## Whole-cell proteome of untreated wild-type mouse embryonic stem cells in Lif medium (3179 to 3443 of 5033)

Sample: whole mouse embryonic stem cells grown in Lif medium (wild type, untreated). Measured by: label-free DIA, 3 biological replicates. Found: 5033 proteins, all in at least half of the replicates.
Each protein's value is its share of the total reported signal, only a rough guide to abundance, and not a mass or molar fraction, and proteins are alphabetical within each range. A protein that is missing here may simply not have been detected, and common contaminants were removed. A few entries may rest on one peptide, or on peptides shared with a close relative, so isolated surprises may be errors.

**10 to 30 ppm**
• RIKEN cDNA 4931406C07 gene (4931406C07Rik)
• Alanine--tRNA ligase, mitochondrial (Aars2)
• ATP-binding cassette sub-family C member 4 (Abcc4)
• Protein Abitram (Abitram)
• Acetyl-CoA carboxylase 2 (Acacb)
• Adrenocortical dysplasia protein (Acd)
• 2-aminoethanethiol dioxygenase (Ado)
• Protein ELYS (Ahctf1)
• Akirin-2 (Akirin2)
• Succinate-semialdehyde dehydrogenase, mitochondrial (Aldh5a1)
• AMMECR1-like protein (Ammecr1l)
• Ankyrin repeat and MYND domain-containing protein 2 (Ankmy2)
• Ankyrin repeat domain-containing protein 46 (Ankrd46)
• AP-2 complex subunit sigma (Ap2s1)
• AP-3 complex subunit delta-1 (Ap3d1)
• Apoptotic protease-activating factor 1 (Apaf1)
• ADP-ribosylation factor 3 (Arf3/Arf1)
• Rho guanine nucleotide exchange factor 18 (Arhgef18)
• AT-rich interactive domain-containing protein 2 (Arid2)
• Damage-control phosphatase ARMT1 (Armt1)
• Arginyl-tRNA--protein transferase 1 (Ate1)
• Ubiquitin-like-conjugating enzyme ATG3 (Atg3)
• V-type proton ATPase subunit C 1 (Atp6v1c1)
• Ataxin-2 (Atxn2)
• Bcl-2-like protein 1 (Bcl2l1)
• Bridging integrator 2 (Bin2)
• Complement C1q subcomponent subunit A (C1qa)
• Guided entry of tail-anchored proteins factor CAMLG (Camlg)
• Calpain-2 catalytic subunit (Capn2)
• Probable cysteine--tRNA ligase, mitochondrial (Cars2)
• Threonylcarbamoyladenosine tRNA methylthiotransferase (Cdkal1)
• Cell surface hyaluronidase (Cemip2)
• Centromere-associated protein E (Cenpe)
• Centrosomal protein 43 (Cep43)
• Cilia- and flagella-associated protein 36 (Cfap36)
• MICOS complex subunit Mic25 (Chchd6)
• Chromosome transmission fidelity protein 18 homolog (Chtf18)
• Creatine kinase U-type, mitochondrial (Ckmt1)
• Protein CMSS1 (Cmss1)
• CCR4-NOT transcription complex subunit 11 (Cnot11)
• CCR4-NOT transcription complex subunit 7 (Cnot7)
• Cytochrome c oxidase assembly factor 7 (Coa7)
• Conserved oligomeric Golgi complex subunit 6 (Cog6)
• Ubiquinone biosynthesis protein COQ4 homolog, mitochondrial (Coq4)
• Coronin-7 (Coro7)
• Cellular retinoic acid-binding protein 1 (Crabp1)
• Alpha-crystallin A chain (Cryaa)
• Quinone oxidoreductase-like protein 1 (Cryzl1)
• Alpha-catulin (Ctnnal1)
• Copper homeostasis protein cutC homolog (Cutc)
• CWF19-like protein 1 (Cwf19l1)
• Dystroglycan 1 (Dag1)
• DDB1- and CUL4-associated factor 8 (Dcaf8)
• DET1- and DDB1-associated protein 1 (Dda1)
• DENN domain-containing protein 10 (Dennd10)
• DEP domain-containing mTOR-interacting protein (Deptor)
• Developmental pluripotency-associated protein 4 (Dppa4)
• tRNA-dihydrouridine(47) synthase [NAD(P)(+)] (Dus3l)
• Egl nine homolog 1 (Egln1)
• Translation initiation factor eIF2B subunit beta (Eif2b2)
• Engulfment and cell motility protein 2 (Elmo2)
• Very long chain fatty acid elongase 5 (Elovl5)
• Beta-enolase (Eno3)
• Epoxide hydrolase 1 (Ephx1)
• Epsin-2 (Epn2)
• Exocyst complex component 2 (Exoc2)
• Exocyst complex component 4 (Exoc4)
• Fatty acid-binding protein, heart (Fabp3)
• Acyl-CoA 6-desaturase (Fads2)
• Protein FAM168A (Fam168a)
• Protein FAM76B (Fam76b)
• Fanconi anemia group D2 protein homolog (Fancd2)
• FAST kinase domain-containing protein 2, mitochondrial (Fastkd2)
• FERM domain-containing protein 8 (Frmd8)
• Tissue alpha-L-fucosidase (Fuca1)
• Glutamine--fructose-6-phosphate aminotransferase [isomerizing] 1 (Gfpt1)
• Guanine nucleotide-binding protein G(i) subunit alpha-1 (Gnai1)
• Golgi phosphoprotein 3 (Golph3)
• Golgi-associated PDZ and coiled-coil motif-containing protein (Gopc)
• G patch domain-containing protein 4 (Gpatch4)
• G patch domain-containing protein 8 (Gpatch8)
• G-rich sequence factor 1 (Grsf1)
• Glycogen synthase kinase-3 beta (Gsk3b)
• GTF2I repeat domain containing 2 (Gtf2ird2)
• General transcription factor 3C polypeptide 5 (Gtf3c5)
• Translation factor Guf1, mitochondrial (Guf1)
• Histone deacetylase 4 (Hdac4)
• Protein deacetylase HDAC6 (Hdac6)
• HEAT repeat-containing protein 6 (Heatr6)
• Hypermethylated in cancer 1 protein (Hic1)
• SWI/SNF-related matrix-associated actin-dependent regulator of chromatin subfamily E member 1-related (Hmg20b)
• Heterogeneous nuclear ribonucleoprotein D-like (Hnrnpdl)
• Heterochromatin protein 1-binding protein 3 (Hp1bp3)
• Integrator complex subunit 10 (Ints10)
• Integrator complex subunit 4 (Ints4)
• Integrator complex subunit 8 (Ints8)
• Integrin alpha-V (Itgav)
• Probable JmjC domain-containing histone demethylation protein 2C (Jmjd1c)
• Katanin p60 ATPase-containing subunit A1 (Katna1)
• Katanin p80 WD40 repeat-containing subunit B1 (Katnb1)
• Lysine-specific demethylase 2A (Kdm2a)
• Kinesin-like protein KIF18B (Kif18b)
• Kinesin-like protein KIF1B (Kif1b)
• Importin subunit alpha-5 (Kpna1)
• Leucine carboxyl methyltransferase 1 (Lcmt1)
• tRNA wybutosine-synthesizing protein 4 (Lcmt2)
• Galectin-3 (Lgals3)
• Octanoyl-[acyl-carrier-protein]:protein N-octanoyltransferase LIPT2, mitochondrial (Lipt2)
• Lipopolysaccharide-responsive and beige-like anchor protein (Lrba)
• U6 snRNA-associated Sm-like protein LSm2 (Lsm2)
• E3 ubiquitin-protein transferase MAEA (Maea)
• Lysosomal alpha-mannosidase (Man2b1)
• Microtubule-associated protein 1A (Map1a)
• Dual specificity mitogen-activated protein kinase kinase 6 (Map2k6)
• Dual specificity mitogen-activated protein kinase kinase 7 (Map2k7)
• Mediator of RNA polymerase II transcription subunit 23 (Med23)
• Mediator of RNA polymerase II transcription subunit 4 (Med4)
• eEF1A lysine and N-terminal methyltransferase (Mettl13)
• MISP family member 3 (Misp3)
• Neprilysin (Mme)
• Adenylyltransferase and sulfurtransferase MOCS3 (Mocs3)
• U3 small nucleolar ribonucleoprotein protein MPP10 (Mphosph10)
• Large ribosomal subunit protein mL41 (Mrpl41)
• Large ribosomal subunit protein mL66 (Mrps18a)
• Small ribosomal subunit protein bS21m (Mrps21)
• Methylsterol monooxygenase 1 (Msmo1)
• Mitochondrial fission regulator 1 (Mtfr1)
• Methionine synthase (Mtr)
• Metaxin-2 (Mtx2)
• NEDD4-binding protein 1 (N4bp1)
• Nicotinate phosphoribosyltransferase (Naprt)
• Nibrin (Nbn)
• Kinetochore protein NDC80 homolog (Ndc80)
• Protein NDRG1 (Ndrg1)
• NADH dehydrogenase [ubiquinone] 1 alpha subcomplex subunit 5 (Ndufa5)
• NADH dehydrogenase [ubiquinone] 1 beta subcomplex subunit 6 (Ndufb6)
• NADH dehydrogenase [ubiquinone] iron-sulfur protein 4, mitochondrial (Ndufs4)
• NF-kappa-B-repressing factor (Nkrf)
• Nucleoside diphosphate kinase homolog 7 (Nme7)
• Nitric oxide-associated protein 1 (Noa1)
• Nucleolar protein 16 (Nop16)
• NOP protein chaperone 1 (Nopchap1)
• Nuclear receptor-binding protein (Nrbp1)
• 5-cytosine rRNA methyltransferase NSUN4 (Nsun4)
• NEDD8 ultimate buster 1 (Nub1)
• Cytosolic Fe-S cluster assembly factor NUBP1 (Nubp1)
• Nucleobindin-1 (Nucb1)
• Uridine diphosphate glucose pyrophosphatase NUDT14 (Nudt14)
• Prolyl 3-hydroxylase OGFOD1 (Ogfod1)
• Oxysterol-binding protein (Osbpl7)
• PALM2-AKAP2 fusion protein (Pakap)
• Protein polybromo-1 (Pbrm1)
• Programmed cell death protein 2-like (Pdcd2l)
• Protein disulfide-isomerase A5 (Pdia5)
• Sister chromatid cohesion protein PDS5 homolog B (Pds5b)
• Chronophin (Pdxp)
• Peroxisomal membrane protein 11B (Pex11b)
• Glucose 1,6-bisphosphate synthase (Pgm2l1)
• PHD and RING finger domain-containing protein 1 (Phrf1)
• E3 SUMO-protein ligase PIAS4 (Pias4)
• GPI-anchor transamidase component PIGS (Pigs)
• Lysosomal phospholipase A and acyltransferase (Pla2g15)
• 85/88 kDa calcium-independent phospholipase A2 (Pla2g6)
• Phospholipase A and acyltransferase 3 (Plaat3)
• 1-phosphatidylinositol 4,5-bisphosphate phosphodiesterase beta-3 (Plcb3)
• Pleckstrin homology domain-containing family A member 2 (Plekha2)
• Protein O-glucosyltransferase 2 (Poglut2)
• DNA-directed RNA polymerase subunit (Polr3a)
• Ppfia1 protein (Ppfia1)
• Protein phosphatase methylesterase 1 (Ppme1)
• Serine/threonine-protein phosphatase 2A 56 kDa regulatory subunit gamma isoform (Ppp2r5c)
• Serine/threonine-protein phosphatase 2A 56 kDa regulatory subunit epsilon isoform (Ppp2r5e)
• Serine/threonine-protein phosphatase 4 regulatory subunit 3B (Ppp4r3b)
• Papillary Renal Cell carcinoma (Translocation-associated) (Prcc)
• Prolyl endopeptidase-like (Prepl)
• cAMP-dependent protein kinase type II-alpha regulatory subunit (Prkar2a)
• Mitochondrial ribonuclease P catalytic subunit (Prorp)
• Serine/threonine-protein kinase PRP4 homolog (Prp4k)
• Prostamide/prostaglandin F synthase (Prxl2b)
• Ashwin (Q922M7)
• Ras-related protein Rab-22A (Rab22a)
• Rab3 GTPase-activating protein catalytic subunit (Rab3gap1)
• UV excision repair protein RAD23 homolog A (Rad23a)
• RAF proto-oncogene serine/threonine-protein kinase (Raf1)
• Ran-binding protein 9 (Ranbp9)
• RNA binding motif protein 6 (Rbm6)
• RAB11-binding protein RELCH (Relch)
• Required for excision 1-B domain-containing protein (Rex1bd)
• Oligoribonuclease, mitochondrial (Rexo2)
• MHC class II regulatory factor RFX1 (Rfx1)
• Homeobox protein Rhox5 (Rhox5)
• Chaperone Ric-8A (Ric8a)
• E3 ubiquitin-protein ligase BRE1A (Rnf20)
• RNA-binding protein Ro60 (RO60)
• Regulation of nuclear pre-mRNA domain-containing protein 1A (Rprd1a)
• RNA polymerase I-specific transcription initiation factor RRN3 (Rrn3)
• Ribosomal RNA-processing protein 7 homolog A (Rrp7a)
• RUN and FYVE domain-containing protein 1 (Rufy1)
• Succinate dehydrogenase [ubiquinone] cytochrome b small subunit, mitochondrial (Sdhd)
• SEC14-like protein 1 (Sec14l1)
• SEC24 homolog B, COPII coat complex component (Sec24b)
• Sentrin-specific protease 1 (Senp1)
• Septin-8 (Septin8)
• Histone-lysine N-methyltransferase SETDB1 (Setdb1)
• Adapter Sh3bgrl (Sh3bgrl)
• Apoptosis regulatory protein Siva (Siva1)
• Neutral amino acid transporter B(0) (Slc1a5)
• Tricarboxylate transport protein, mitochondrial (Slc25a1)
• Mitochondrial carnitine/acylcarnitine carrier protein (Slc25a20)
• Solute carrier family 35 member B1 (Slc35b1)
• Adenosine 3'-phospho 5'-phosphosulfate transporter 1 (Slc35b2)
• Schlafen family member 9 (Slfn9)
• Structural maintenance of chromosomes protein 1B (Smc1b)
• Telomerase-binding protein EST1A (Smg6)
• Smoothelin-like protein 2 (Smtnl2)
• Synaptosomal-associated protein 29 (Snap29)
• Sorting nexin-12 (Snx12)
• Sorting nexin-18 (Snx18)
• Sorting nexin-4 (Snx4)
• Transcription factor SOX-2 (Sox2)
• Spectrin beta chain (Sptbn2)
• Protein SPT2 homolog (Spty2d1)
• Cohesin subunit SA-1 (Stag1)
• STARD3 N-terminal-like protein (Stard3nl)
• Synaptogyrin-2 (Syngr2)
• Protein TANC1 (Tanc1)
• TBC1 domain family member 17 (Tbc1d17)
• TATA-box-binding protein (Tbp)
• Tyrosyl-DNA phosphodiesterase 2 (Tdp2)
• Telomere length regulation protein TEL2 homolog (Telo2)
• Methylcytosine dioxygenase TET2 (Tet2)
• Transforming growth factor beta-1-induced transcript 1 protein (Tgfb1i1)
• Homeobox protein TGIF1 (Tgif1/Tgif2)
• Protein THEM6 (Them6)
• Treslin (Ticrr)
• Talin-2 (Tln2)
• Translation machinery-associated protein 16 (Tma16)
• Transmembrane emp24 domain-containing protein 2 (Tmed2)
• Transmembrane protein 131 (Tmem131)
• Transmembrane protein 209 (Tmem209)
• Transmembrane protein 70, mitochondrial (Tmem70)
• Protein O-mannosyl-transferase TMTC3 (Tmtc3)
• Tonsoku-like protein (Tonsl)
• TOX high mobility group box family member 4 (Tox4)
• Trafficking protein particle complex subunit 12 (Trappc12)
• Trafficking protein particle complex subunit 2-like protein (Trappc2l)
• tRNA methyltransferase 10 homolog C (Trmt10c)
• Tetratricopeptide repeat protein 27 (Ttc27)
• Thioredoxin-interacting protein (Txnip)
• Ubiquitin-like protein 4A (Ubl4a)
• Ubiquilin-1 (Ubqln1)
• Ubiquitin carboxyl-terminal hydrolase 19 (Usp19)
• Ubiquitin carboxyl-terminal hydrolase 38 (Usp38)
• Something about silencing protein 10 (Utp3)
• Vitamin K epoxide reductase complex subunit 1-like protein 1 (Vkorc1l1)
• Vacuolar protein sorting-associated protein 33B (Vps33b)
• WD repeat-containing protein 11 (Wdr11)
• WD repeat-containing protein 89 (Wdr89)
• YEATS domain-containing protein 2 (Yeats2)
• Synaptobrevin homolog YKT6 (Ykt6)
• Zinc finger CCCH domain-containing protein 15 (Zc3h15)
• Zinc finger CCHC domain-containing protein 3 (Zcchc3)
• Zinc finger protein 217 (Zfp217)
• Zinc finger protein 106 (Znf106)
• Box C/D snoRNA protein 1 (Znhit6)